# ACOT9 (Acyl-coenzyme A thioesterase 9, mitochondrial), Bos taurus [Q3SWX2]

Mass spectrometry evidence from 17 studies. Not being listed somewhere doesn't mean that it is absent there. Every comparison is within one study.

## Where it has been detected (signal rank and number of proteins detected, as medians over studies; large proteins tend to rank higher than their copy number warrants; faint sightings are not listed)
  myoblasts	rank 430 of 4800 (1 study)
  sperm	rank 290 of 1700 (3 studies, 270 to 340)
  granulosa cells	rank 540 of 4100 (1 study)
  4-6 cell embryo	rank 370 of 1600 (1 study)
  embryo	rank 540 of 1700 (1 study)
  8-12 cell embryo	rank 580 of 1600 (1 study)
  kidney	rank 1100 of 5200 (1 study)
  arcuate nucleus	rank 1000 of 4300 (1 study)
  MDBK cells (Bos taurus with Caprine alphaherpesvirus 1)	rank 870 of 3100 (1 study)
  MDBK cells	rank 970 of 3100 (1 study)
  peripheral blood lymphocytes	rank 750 of 1900 (1 study)
  blastocyst	rank 880 of 2200 (2 studies, 610 to 1100)
  endometrial epithelial cells	rank 900 of 1700 (1 study)
  anterior pituitary	rank 1700 of 3800 (1 study)
  soft palate epithelial cells (Bos taurus with Foot-and-mouth disease virus)	rank 1600 of 2400 (1 study)
  testis	rank 2500 of 4400 (1 study)

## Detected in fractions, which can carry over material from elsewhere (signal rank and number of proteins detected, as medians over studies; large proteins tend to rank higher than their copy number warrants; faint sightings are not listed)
  heart, mitochondria	rank 560 of 3500 (1 study)

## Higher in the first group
  primary bovine myoblast lines derived from skeletal muscle and expanded in culture; conventional differentiation medium vs undifferentiated myoblasts in myoblast medium: 1.5-fold (n=2)